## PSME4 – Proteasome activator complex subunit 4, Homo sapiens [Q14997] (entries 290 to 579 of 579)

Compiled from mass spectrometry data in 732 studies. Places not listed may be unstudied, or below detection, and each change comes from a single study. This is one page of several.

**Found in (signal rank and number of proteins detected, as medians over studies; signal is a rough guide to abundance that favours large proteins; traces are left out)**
- induced neurons — rank 3000 of 7600 (3 studies, 1900 to 3200)
- ML-2 cells — rank 2600 of 5800 (1 study)
- ChiPS4 cells — rank 2100 of 3900 (1 study)
- VCaP cells — rank 2700 of 6300 (2 studies, 2500 to 3000)
- left ventricle — rank 2600 of 5600 (2 studies, 2200 to 3000)
- articular chondrocytes — rank 2900 of 7200 (1 study)
- Huh7 xenograft tumor (Homo sapiens with Mus musculus) — rank 2300 of 4400 (1 study)
- HT-1080 cells — rank 2500 of 5000 (5 studies, 1600 to 2600)
- melanoma — rank 3000 of 7400 (2 studies, 1500 to 4400)
- cervical squamous cell carcinoma cells — rank 2800 of 6300 (1 study)
- pancreatic duct-like organoids — rank 2500 of 5000 (2 studies, 1400 to 3500)
- T2 cells — rank 2400 of 4700 (1 study)
- limbal epithelial stem cells — rank 2200 of 4100 (1 study)
- HEK293T cells (Homo sapiens with Severe acute respiratory syndrome coronavirus 2) — rank 2500 of 5200 (1 study)
- renal proximal tubular epithelial cells — rank 3000 of 7500 (1 study)
- T cells — rank 2400 of 4800 (4 studies, 1000 to 3100)
- HPNE cells — rank 2500 of 4900 (1 study)
- JHOC-5 cells — rank 2900 of 6900 (2 studies, 2500 to 3400)
- SeAx cells — rank 2100 of 3500 (1 study)
- SKOV3-IP1 cells — rank 2800 of 6300 (1 study)
- KM12L4a cells — rank 2700 of 5600 (1 study)
- OVCAR-3 cells — rank 3300 of 8700 (2 studies, 2800 to 3800)
- neural stem cells — rank 3300 of 8400 (2 studies, 3200 to 3400)
- iPSC-derived endothelial cells — rank 2900 of 6700 (1 study)
- Ishikawa cells — rank 3000 of 6800 (1 study)
- renal proximal tubular epithelial cells (Homo sapiens with BK polyomavirus) — rank 3100 of 7500 (1 study)
- skeletal muscle fibers — rank 2000 of 3200 (1 study)
- ovarian tumor — rank 3300 of 8100 (2 studies, 2900 to 3700)
- iPSC-derived microglia — rank 3000 of 6700 (2 studies, 2300 to 3700)
- BLM cells — rank 3200 of 7700 (1 study)
- hESC-derived organoids — rank 3100 of 7200 (1 study)
- N/TERT keratinocytes — rank 2500 of 4700 (1 study)
- Hs 578T cells — rank 2700 of 5600 (2 studies, 2700 to 2800)
- JSQ-3 cells — rank 2100 of 3300 (1 study)
- SW480 cells — rank 3000 of 6900 (7 studies, 1800 to 4100)
- NCI-H838 cells — rank 2000 of 3100 (1 study)
- breast tumor — rank 3000 of 6700 (1 study)
- medulloblastoma — rank 3200 of 7700 (2 studies, 3000 to 3400)
- iPSC-derived macrophages — rank 3100 of 7200 (2 studies, 2900 to 3300)
- enteroids — rank 2900 of 6300 (1 study)
- blastocyst — rank 2800 of 5800 (1 study)
- AC16 cells — rank 3000 of 6500 (2 studies, 2700 to 3200)
- DKFZ-BT66 cells — rank 2800 of 5700 (1 study)
- DKFZ-BT40 cells — rank 2800 of 5600 (1 study)
- MKL-1 cells (Homo sapiens with Merkel cell polyomavirus) — rank 2300 of 3900 (1 study)
- NLF cells — rank 2200 of 3600 (1 study)
- SW480 and SW620 cells — rank 2300 of 3700 (1 study)
- RPMI-8226 cells — rank 2900 of 6200 (2 studies, 2900 to 3000)
- colon organoids — rank 2700 of 5400 (2 studies, 1300 to 4200)
- prostate tumor orthograft (Homo sapiens with Mus musculus) — rank 2100 of 3100 (1 study)
- ARPE-19 cells — rank 3400 of 8300 (1 study)
- N/TERT-1 keratinocytes — rank 3100 of 6900 (1 study)
- Jurkat cells — rank 3200 of 7100 (10 studies, middle half 2700 to 3900)
- Calu-3 cells — rank 3200 of 7400 (2 studies, 2900 to 3500)
- Burkitt lymphoma tumor — rank 2600 of 4900 (1 study)
- HaCaT cells — rank 3400 of 8400 (3 studies, 2300 to 3800)
- patient-derived tumoroids — rank 3100 of 6600 (1 study)
- IMR-32 cells — rank 2100 of 3200 (1 study)
- prostate cancer cells — rank 3400 of 8400 (2 studies, 3100 to 3800)
- TIG-3 cells — rank 3100 of 6700 (1 study)
- NCI-H1650 cells — rank 2200 of 3300 (1 study)
- monocyte-derived mature dendritic cells — rank 2400 of 3900 (1 study)
- HLE-B3 cells — rank 2600 of 4600 (1 study)
- liver — rank 3000 of 6000 (7 studies, 2500 to 4000)
- SK-N-BE(2) cells — rank 3100 of 6600 (2 studies, 2400 to 3900)
- PNT1A cells — rank 2800 of 5300 (1 study)
- mammary xenograft tumor (Homo sapiens with Mus musculus) — rank 3500 of 8100 (1 study)
- peripheral blood AML blasts — rank 2900 of 5500 (1 study)
- OPM-2 cells — rank 3500 of 8100 (1 study)
- MelJuSo cells — rank 2800 of 5000 (2 studies, 2000 to 3500)
- NBL-S cells — rank 2400 of 3900 (1 study)
- breast — rank 3000 of 5900 (1 study)
- carotid atherosclerotic plaque — rank 2600 of 4400 (1 study)
- NCI-H23 cells — rank 2900 of 5400 (2 studies, 1600 to 4200)
- HFFF2 cells — rank 3200 of 6700 (1 study)
- H9 embryonic stem cells — rank 2700 of 4600 (1 study)
- Expi293F cells — rank 2300 of 3400 (1 study)
- THP-1 cells — rank 3100 of 6000 (11 studies, middle half 2100 to 3200)
- OMM2.5 cells — rank 2300 of 3400 (1 study)
- MM.1S cells — rank 3100 of 5900 (7 studies, 1300 to 4300)
- aortic smooth muscle cells — rank 2900 of 5300 (1 study)
- tumor pericytes — rank 3000 of 5600 (1 study)
- HFF-1 cells — rank 2800 of 4700 (4 studies, 570 to 3900)
- iPSC-derived midbrain progenitor cells — rank 3300 of 6700 (1 study)
- neural progenitor cells — rank 3500 of 7500 (2 studies, 3200 to 3900)
- pancreatic islets — rank 2800 of 4700 (1 study)
- LS174T cells — rank 2800 of 4700 (2 studies, 2400 to 3200)
- iPSC-derived cardiomyocytes — rank 3300 of 6500 (3 studies, 3200 to 3800)
- A431 cells — rank 3700 of 8000 (2 studies, 3000 to 4400)
- induced hepatocytes — rank 3200 of 5900 (1 study)
- BT-549 cells — rank 3500 of 7200 (2 studies, 3200 to 3800)
- HFF-1 cells (Homo sapiens with Human betaherpesvirus 5) — rank 3000 of 5100 (1 study)
- U-87 MG cells — rank 3700 of 7900 (2 studies, 3100 to 4400)
- Merkel cell carcinoma xenograft tumor (Homo sapiens with Mus musculus) — rank 4300 of 11000 (1 study)
- valve interstitial cells — rank 3600 of 7600 (1 study)
- primary hepatocytes — rank 3100 of 5400 (2 studies, 2900 to 3200)
- THP-1 macrophages — rank 3100 of 5500 (5 studies, 650 to 3500)
- KGN cells — rank 2700 of 4100 (1 study)
- 22Rv1 cells — rank 3200 of 5600 (6 studies, 2200 to 4300)
- H4 cells — rank 3000 of 5100 (1 study)
- SiHa cells (Homo sapiens with Human papillomavirus type 16) — rank 2700 of 3900 (1 study)
- colon cancer cells — rank 3300 of 6100 (1 study)
- urothelial tumor cells — rank 2600 of 3700 (1 study)
- brain organoids (Homo sapiens with Oropouche virus) — rank 3100 of 5200 (1 study)
- cultured adipocytes — rank 3300 of 6000 (1 study)
- coronary artery endothelial cells — rank 3000 of 4800 (1 study)
- HMy2.C1R cells — rank 3800 of 7700 (1 study)
- THP-1 cells (Homo sapiens with Semliki Forest virus) — rank 3000 of 4900 (1 study)
- MFM223 and MDA-MB-231 cells — rank 3600 of 6900 (1 study)
- C-28/I2 cells — rank 2700 of 3800 (1 study)
- umbilical vein endothelial cells — rank 3300 of 5900 (3 studies, 3000 to 3400)
- Flp-In T-REx 293 cells — rank 4000 of 8300 (1 study)
- MD55A3 cells — rank 3800 of 7700 (1 study)
- cerebral organoids — rank 3600 of 6800 (5 studies, 2500 to 5100)
- WaGa cells (Homo sapiens with Merkel cell polyomavirus) — rank 2900 of 4200 (1 study)
- cardiac organoids — rank 3300 of 5200 (2 studies, 2100 to 4500)
- MOLT-4 cells — rank 3400 of 5600 (2 studies, 3300 to 3500)
- interventricular septum — rank 3300 of 5400 (1 study)
- hepatic stellate cells — rank 3600 of 6400 (1 study)
- pancreatic tumor — rank 4000 of 7600 (1 study)
- lung tumor — rank 3500 of 5800 (2 studies, 3300 to 3700)
- SEM cells — rank 4100 of 8100 (1 study)
- peripheral blood mononuclear cells — rank 3600 of 6100 (2 studies, 3300 to 3900)
- monocyte-derived macrophages — rank 3500 of 5800 (2 studies, 3100 to 3900)
- endothelial colony forming cells — rank 4200 of 8300 (1 study)
- peripheral blood leukemia cells — rank 3400 of 5500 (1 study)
- germinal vesicle oocytes — rank 3600 of 6000 (1 study)
- astrocytes — rank 3200 of 4800 (2 studies, 2600 to 3700)
- gingival fibroblasts (Homo sapiens with Human alphaherpesvirus 1) — rank 3300 of 5200 (1 study)
- BT-474 cells — rank 3600 of 6100 (3 studies, 1000 to 3700)
- MV4-11 cells — rank 3900 of 7000 (4 studies, 2300 to 4100)
- T-ALL cells — rank 4000 of 7500 (1 study)
- IMR-90 cells — rank 4000 of 7500 (1 study)
- dermal fibroblasts — rank 3700 of 6400 (3 studies, 3300 to 3900)
- lung adenocarcinoma cells — rank 3900 of 7100 (2 studies, 2500 to 5400)
- HEK293 Flp-In cells — rank 4300 of 8400 (1 study)
- VL-17A cells — rank 3700 of 6100 (1 study)
- 2-cell embryo — rank 3700 of 6100 (1 study)
- KM12SM cells — rank 3900 of 6700 (1 study)
- liver metastasis — rank 4100 of 7000 (1 study)
- EA.hy926 cells — rank 4300 of 7900 (2 studies, 4100 to 4500)
- KM12C cells — rank 4000 of 6800 (1 study)
- T-REx-293 cells — rank 4100 of 7100 (2 studies, 3400 to 4900)
- retinal pigment epithelium — rank 4200 of 7100 (1 study)
- SNU-387 cells — rank 4000 of 6300 (2 studies, 2900 to 5000)
- tumor — rank 3900 of 6200 (1 study)
- HaCaT cells (Homo sapiens with Human alphaherpesvirus 1) — rank 3800 of 5800 (1 study)
- pericytes — rank 4100 of 6500 (1 study)
- differentiated neural progenitor cells — rank 3900 of 5900 (1 study)
- astrocytes (Homo sapiens with Severe acute respiratory syndrome coronavirus 2) — rank 3800 of 5600 (1 study)
- EGI-1 cells — rank 3900 of 5800 (1 study)
- Flp-In 293 cells — rank 4500 of 7700 (1 study)
- RCC4 cells — rank 4200 of 6300 (1 study)
- microglia — rank 4400 of 7200 (1 study)
- synovial membrane — rank 4400 of 7000 (1 study)
- BE(2)-C cells — rank 4500 of 7400 (1 study)
- skin organoid epidermis — rank 4500 of 7100 (1 study)
- iPSC-derived astrocytes (Homo sapiens with JC polyomavirus) — rank 4600 of 7600 (1 study)
- pancreas — rank 4200 of 6200 (1 study)
- pericytes (Homo sapiens with Severe acute respiratory syndrome coronavirus 2) — rank 4400 of 6500 (1 study)
- jejunal enteroids — rank 4500 of 6700 (1 study)
- pericytes (Homo sapiens with Human immunodeficiency virus 1 with Severe acute respiratory syndrome coronavirus 2) — rank 4500 of 6500 (1 study)
- colon goblet cells — rank 4600 of 6800 (1 study)
- CD34+ hematopoietic stem/progenitor cells — rank 4700 of 7000 (1 study)
- iPSC-derived dopaminergic neurons — rank 5500 of 8800 (1 study)
- colorectal tumor — rank 5800 of 10000 (1 study)
- leukemic stem/progenitor cells — rank 5200 of 7800 (1 study)
- mobilized peripheral blood CD34+ cells — rank 5400 of 8300 (1 study)

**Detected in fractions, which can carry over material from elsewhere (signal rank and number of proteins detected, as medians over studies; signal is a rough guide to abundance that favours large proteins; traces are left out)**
- Jurkat cells, extracellular vesicles — rank 250 of 4600 (1 study)
- MDA-MB-231 cells, sheddome supernatant — rank 310 of 2100 (1 study)
- Huh7 cells, cytoplasm — rank 750 of 5700 (1 study)
- C-33 A cells, cytoplasm — rank 480 of 2300 (1 study)
- metastatic melanoma tissue, extracellular vesicles — rank 890 of 6000 (1 study)
- fibroblasts, cytosol (Homo sapiens with Murine respirovirus) — rank 900 of 5900 (1 study)
- fibroblasts, cytosol — rank 930 of 6100 (1 study)
- primary NK cells, extracellular vesicles — rank 520 of 1700 (1 study)
- AMO-1 cells, cell surface — rank 840 of 3400 (1 study)
- SHEP21N cells, membranes — rank 830 of 3200 (1 study)
- K562 cells, NP-40-soluble fraction — rank 1500 of 5400 (1 study)
- fibroblasts, nucleus (Homo sapiens with Murine respirovirus) — rank 1900 of 6600 (1 study)

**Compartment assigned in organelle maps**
- proteasome — U2OS cells, Flp-In 293 cells, HEK293 cells, CFBE41o- cells, A549 cells

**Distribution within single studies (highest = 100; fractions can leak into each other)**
- HCC38 cells 100, SUM149PT cells 91, BT-20 cells 86, MDA-MB-157 cells 77, down to T47D cells 51
- HCC1599 cells 100, SUM185PE cells 67, HCC2157 cells 67, MDA-MB-468 cells 61, down to MDA-MB-453 cells 37
- HEL92.1.7 cells 100, UT-7 cells 88, OCI-AML5 cells 83, SIG-M5 cells 82, down to ML-2 cells 37
- MN-60 cells 100, 697 cells 80, TALL-104 cells 72, CCRF-SB cells 68, down to Jurkat cells 35
- COR-L24 cells 100, KYSE-270 cells 88, SU.86.86 cells 79, TT cells 41
- CAL-33 cells 100, SK-N-AS cells 97, HEK293T cells 69, Jurkat cells 48
- HuH-6 cells 100, PLC/PRF/5 cells 60, SNU-182 cells 55, Huh7 cells 55, down to SNU-387 cells 22
- SK-MEL-2 cells 100, NCI-H1975 cells 85, NCI-H2030 cells 84, SK-MEL-147 cells 82, down to Jurkat cells 35
- Panc 10.05 cells 100, AsPC-1 cells 92, MIA PaCa-2 cells 90, SW1990 cells 89, down to HPAC cells 56
- HepG2 cells 100, K562 cells 84, RKO cells 82, U2OS cells 58, down to LNCaP cells 19
- Huh-6 cells 100, PLC/PRF/5 cells 60, Huh7 cells 55, SNU-182 cells 55, down to SNU-387 cells 22
- NIH:OVCAR-3 cells 100, ES-2 cells 95, IGROV1 cells 72, A2780 cells 69, down to JHOC-5 cells 39
- fractions of neural stem cells: cytosol 100, whole 73, nucleus 20
- fractions of HEK293T cells: whole 100, microsomes 98, REEP5-positive ER membrane vesicles 45
- fractions of MDA-MB-231 cells: small extracellular vesicles 100, blebbisomes 76, motile vesicles 65, large extracellular vesicles 46

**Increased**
- human 22Rv1 prostate cancer cells vs human RWPE-1 benign prostate epithelial cells; 22Rv1 prostate cancer cells vs benign RWPE-1 cells, both in MEM: 1.8x (n=3)
- primary B cells isolated from human peripheral blood and cultured; EBV infection (2 days) vs uninfected: 1.5x (n=3)
- primary B cells isolated from human peripheral blood and cultured; EBV infection (4 days) vs uninfected: 1.7x (n=3)
- primary B cells isolated from human peripheral blood and cultured; EBV infection (7 days) vs uninfected: 1.4x (n=3)
- surgically resected breast tissue from patients with triple-negative breast cancer; triple-negative breast tumor vs matched adjacent non-tumor tissue: 3.1x (n=9)
- human Calu-3 cells; SARS-CoV-2 infection (24 h) vs mock: 1.4x (n=3)
- human cerebral organoids derived from stem cells; day 25 vs day 0 of differentiation: 4.7x (n=4)
- immature hepatocytes (day 16 of differentiation) derived from human embryonic stem cells; HNF4A DNA-binding domain deletion vs wild type, at day 16: 1.6x (n=4)
- proliferative early-passage human IMR90 lung fibroblasts; Inflachromene (5 days) vs untreated: 1.5x (n=3)
- human induced pluripotent stem cells 201B7 vs human dermal fibroblasts HDF1388 in culture; iPSC 201B7 vs parental dermal fibroblasts: 1.9x (n=3)
- laser-microdissected inner epidermis (excluding stratum corneum) of human skin biopsies; lesional vs non-lesional skin of psoriasis patients: 1.6x (n=8)
- laser-microdissected inner epidermis (excluding stratum corneum) of human skin biopsies; lesional psoriasis skin vs healthy control skin: 1.9x (n=8)
- human Ff-I01 iPSCs differentiated into hepatocyte-like cells in 2D culture; day 4 of differentiation vs day 0 iPSCs: 1.7x (n=2)
- human K029A melanoma cells; chronic BRAF-inhibitor resistant vs parental, both DMSO-treated: 1.3x (n=3)
- lysosomes isolated by Lyso-IP from human K562 CRISPRi cells (total lysosomal extract); ATP6V1E1 knockdown vs non-targeting control: 1.3x (n=3)
- liver tissue from patients with hepatocellular carcinoma; hepatocellular carcinoma tumor vs adjacent non-tumor tissue: 2.4x (n=124)
- human LNCaP prostate cancer cells vs human RWPE-1 benign prostate epithelial cells; LNCaP prostate cancer cells vs benign RWPE-1 cells, both in MEM: 1.6x (n=3)
- early-stage non-small cell lung cancer tumours; squamous cell carcinoma vs adenocarcinoma: 1.3x (n=32)
- early-stage non-small cell lung cancer tumours; large cell neuroendocrine carcinoma vs adenocarcinoma: 1.4x (n=10)
- human MCF-7 breast cancer cells; FGF2 (24 h) vs control: 1.7x (n=3)
- human MCF-7 breast cancer cells; FGF4 (24 h) vs control: 1.9x (n=3)
- single human MDA cells; fixed for 24 h (0.3) vs fresh: 3.2x (n=19)
- monocyte-derived myeloid cells from healthy human blood donors; CAF-induced MDSC vs immature dendritic cells: 1.6x (n=3)
- primary human myotubes differentiated in culture from skeletal muscle myoblasts in serum-free medium; day 10 vs day 1 of differentiation, without IGF1: 1.9x (n=4)
- primary human myotubes differentiated in culture from skeletal muscle myoblasts in serum-free medium; day 10 vs day 1 of differentiation, with IGF1: 2x (n=4)
- human PC3 prostate cancer cells vs human RWPE-1 benign prostate epithelial cells; PC3 prostate cancer cells vs benign RWPE-1 cells, both in MEM: 2.3x (n=3)
- laser-microdissected cells from formalin-fixed prostate tissue of a patient with signet ring cell carcinoma; signet ring carcinoma cells vs non-cancerous epithelial cells: 2.1x (n=3)
- human U-2 OS osteosarcoma cells; CPSF6 knockdown vs non-silencing control, both at 39 °C: 1.5x (n=4)
- chromatin fraction of human U2OS ARH3 knockout cells; olaparib vs DMSO, both ARH3 knockout with 90 min H2O2: 1.8x (n=4)
- human U937 promonocytic cells; prostratin vs untreated: 1.3x (n=3)

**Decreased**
- human A1847 ovarian cancer cells; dBET6-resistant vs parental: 1.9x (n=4)
- human A1847 ovarian cancer cells; thalidomide-degrader-resistant vs parental: 1.6x (n=4)
- human A549 lung cancer cells; PA200 (PSME4) knockout vs wild type: quantified only in A549 wild type (n=2)
- normal human dermal fibroblasts cultured in vitro; conversion into adipocyte-like cells vs non-converted fibroblasts: 8.3x (n=6)
- human H1299 lung cancer cells; PA200 (PSME4) knockout vs wild type: quantified only in H1299 wild type (n=2)
- human HCT116 colorectal cancer cells; CSC-enriched spheroids in serum-free 3D culture vs adherent parental cells in serum-containing medium: 2x (n=3)
- human HEK293T cells; chronic heat stress 39 °C for 1 day vs 37 °C, wild type: 1.5x (n=3)
- human HEK293T cells; chronic heat stress 39 °C for 4 days vs 37 °C, wild type: 1.6x (n=3)
- human HEK293T cells; chronic heat stress 39 °C for 4 days vs 37 °C, Hsp90α knockout: 2x (n=3)
- human HEK293T cells; chronic heat stress 39 °C for 4 days vs 37 °C, Hsp90β knockout: 1.7x (n=3)
- human HEK293T cells; cPDS vs untreated: 1.7x (n=5)
- human HMC3 microglial cells; narciclasine (24 h) vs DMSO: 1.7x (n=3)
- human HMC3 microglial cells; Torin2 (24 h) vs DMSO: 1.7x (n=3)
- proliferative early-passage human IMR90 lung fibroblasts; DMAG-17 (3 days) vs untreated: 1.9x (n=3)
- human hiPSC-derived Ngn2-induced neurons vs human hiPSCs; Ngn2-induced neurons (18 days) vs hiPSCs: 1.7x (n=2)
- H9 human embryonic stem cells differentiating into induced neurons by NGN2 induction; day 8 vs day 0 of neuronal differentiation: 1.3x (n=2)
- human iPSC-derived NGN2-induced glial-free excitatory neurons (igNeurons) differentiated from iPSCs; day 40 neurons vs undifferentiated iPSCs: 2.8x (n=3)
- human KOLF2.1J iPSCs differentiated into neurons in culture; day 21 of neuronal differentiation vs undifferentiated iPSCs: 1.6x (n=5)
- human KOLF2.1J iPSCs differentiated into neurons in culture; day 28 of neuronal differentiation vs undifferentiated iPSCs: 1.9x (n=5)
- human Ff-I01 iPSCs differentiated into hepatocyte-like cells in 2D culture; day 13 of differentiation vs day 0 iPSCs: 1.4x (n=3)
- human Ff-I01 iPSCs differentiated into hepatocyte-like cells in 2D culture; day 17 of differentiation vs day 0 iPSCs: 1.7x (n=2)
- human jejunal enteroids derived from adult stem cells; apical-out suspension culture vs Matrigel culture, both in differentiation medium for 6 days: 3.5x (n=4)
- human MCF-7 breast cancer cells FACS-sorted from 3D spheroids; co-culture with neural progenitor cells vs spheroids alone: 1.6x (n=4)
- human MCF7 breast cancer cells; long-term estrogen deprivation vs parental regular medium: 1.5x (n=3)
- pancreatic cells differentiated in vitro from human embryonic stem cell line HUES8; day 59 duct-like organoids vs day 13 pancreatic progenitors: 1.3x (n=3)
- human ReNcell neural stem cells differentiated into neurons; day 3 vs day 0 of neuronal induction, 2D culture: 1.6x (n=2)
- human ReNcell neural stem cells differentiated into neurons; day 8 vs day 0 of neuronal induction, 2D culture: 2.9x (n=2)
- human ReNcell neural stem cells differentiated into neurons; day 18 vs day 0 of neuronal induction, 2D culture: 2.6x (n=2)
- human ReNcell neural stem cells differentiated into neurons; day 3 vs day 0 of neuronal induction, 3D culture: 1.6x (n=2); this study has 2 more such comparisons
- human WI-38 fibroblast cells; aging vs control: 1.7x

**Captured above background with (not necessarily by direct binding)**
- streptavidin pull-downs from human HCT116 cells; PSMB4-tagged pull-down vs untagged wild-type control, not crosslinked: 6.4x (n=3)
- streptavidin pull-downs from human HCT116 cells; RPN11-tag pull-down vs untagged wild-type control, both crosslinked: 9.6x (n=2)
- streptavidin pull-downs from human HCT116 cells; RPN1-biotin pull-down vs untagged wild-type control, not cross-linked: quantified only in RPN1 tag (n=2)
- streptavidin pull-downs from in situ SDA-photo-crosslinked human HCT116 cells; biotin-tagged PSMB4 pull-down vs untagged wild-type control, both crosslinked: 30x (n=3)
- streptavidin pull-downs of biotinylated proteins from human HEK293 (Flp-In T-REx) cells expressing PSMA4-miniTurbo vs streptavidin pull-downs of biotinylated proteins from human HEK293 (Flp-In T-REx) cells expressing miniTurbo alone; PSMA4-miniTurbo pull-down vs miniTurbo-only control pull-down, both untreated: 7.5x (n=4)
- Strep-Tactin pull-downs from human HEK293T cell lysate; ubiquitin pull-down vs empty beads: 4.3x (n=3)
- Strep-Tactin pull-downs from human HEK293T whole cell extract; Strep-tagged ubiquitin pull-down vs empty beads: quantified only in Ub wild type (n=3)
- streptavidin pull-downs from human HEK293T (Flp-In T-REx 293) cells with tetracycline-induced expression of the biotin ligase BirA*, grown with biotin; PSMA4-BirA* pull-down vs BirA* alone: 8.2x (n=4)
- lysates of interferon-treated, differentiated HBV-replicating HepG2H1.3 cells, pulled down with streptavidin beads; single-stranded DNA oligomer 034 pull-down vs beads only: 7.2x (n=4)
- lysates of interferon-treated, differentiated HBV-replicating HepG2H1.3 cells, pulled down with streptavidin beads; single-stranded DNA oligomer 035 pull-down vs beads only: 17x (n=4)
- lysates of interferon-treated, differentiated HBV-replicating HepG2H1.3 cells, pulled down with streptavidin beads; double-stranded DNA oligomer 034 pull-down vs beads only: 9.5x (n=4)
- RNA-binding protein pull-downs from human Jurkat T cells co-incubated with EVs from RBE cells; EV RNA-tagged pull-down vs control, 3 h co-incubation: 3.7x (n=3)
- RNA-binding protein pull-downs from human Jurkat T cells co-incubated with EVs from RBE cells; EV RNA-tagged pull-down vs control, 5 h co-incubation: 4.3x (n=3)
- anti-FLAG pull-downs from human MDA-MB-231 cells; Flag-UBL3 pull-down vs Flag empty vector: quantified only in Flag-UBL3 (n=3)
- anti-FLAG pull-downs from human MDA-MB-231 cells; Flag-UBL3 pull-down vs Flag-UBL3 C113/114A mutant pull-down: quantified only in Flag-UBL3 (n=3)
- streptavidin pull-downs of cell-surface proximity-labelled human MEL562 melanoma cells; TLR7 probe vs IgG control: 7.2x (n=3)

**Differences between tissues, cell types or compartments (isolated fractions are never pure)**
- Homo sapiens CD4+ T cells; nucleus vs cytosol, resting cells: 2.8x lower (n=3)
- Homo sapiens CD4+ T cells; membrane/organelle fraction vs cytosol, resting cells: 1.8x lower (n=3)
- conditioned medium of human DiFi colorectal cancer cells; supermeres vs extracellular vesicle pellet, 2D culture: 17x lower (n=3)
- Homo sapiens; immortalized HCMEC/D3 cells vs primary HBMVEC: 1.6x lower (n=3)
- Homo sapiens HEK293F cells; nuclear fraction vs cytoplasmic fraction: 2.3x lower (n=4)
- Homo sapiens; HepG2 cells vs PH5CH hepatocytes: 1.8x higher (n=3)
- Homo sapiens; HT-29 cells vs iPSCs: 1.5x lower (n=3)
- Homo sapiens; KURAMOCHI vs NIHOVCAR3 cells: 1.6x lower (n=6)
- human heart tissue biopsies from patients undergoing mitral valve surgery; left atrium vs left ventricle: 2x higher (n=3)
- Homo sapiens; liver sinusoidal endothelial cells vs hepatocytes: 7.2x higher (n=3)
- human neural stem cells; nucleus vs whole cell input: 3.5x lower (n=4)
- human neural stem cells; nucleus vs cytosol: 4.9x lower (n=4)

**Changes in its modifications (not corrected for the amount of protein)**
- S1121 phosphorylation (Q14997): human NCI-H358 lung cancer cells; MRTX1257 (72 h) vs DMSO: 1.8x lower (n=4)
- S1121 phosphorylation (Q14997): human OVCAR5 ovarian cancer cells; cisplatin for 24 h vs untreated, V5-CT45 cells: 2.2x lower (n=4)
- S1121 phosphorylation (Q14997): human RPE-1 retinal pigment epithelial cells; kinase-dead DYRK1A(K188R)-SFB vs wild-type DYRK1A-SFB overexpression: 2x higher (n=4)
- S1746 phosphorylation (Q14997): human BL-2 Burkitt lymphoma cells; 30 min anti-IgM stimulation vs unstimulated, both with DMSO solvent: 1.6x higher (n=2)
- S1746 phosphorylation (Q14997): human DLD-1 cells; 10% serum (10 min) vs untreated: 2.6x higher (n=4)
- S1746 phosphorylation (Q14997): human WM239a melanoma cells stably expressing BRAF V600E; trametinib (1 µM, 2 h) vs DMSO: 2.5x lower (n=4)